== SHexCer 18:1;O2/20:0 ==

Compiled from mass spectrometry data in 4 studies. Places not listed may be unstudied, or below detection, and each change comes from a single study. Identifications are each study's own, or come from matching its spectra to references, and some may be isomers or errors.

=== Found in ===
blood plasma (Homo sapiens) | 1 study
superior frontal grey matter (Homo sapiens) | 1 study
superior frontal white matter (Homo sapiens) | 1 study
superior parietal grey matter (Homo sapiens) | 1 study
superior parietal white matter (Homo sapiens) | 1 study
hippocampus (Homo sapiens) | 1 study
cerebrum (Mus musculus) | 1 study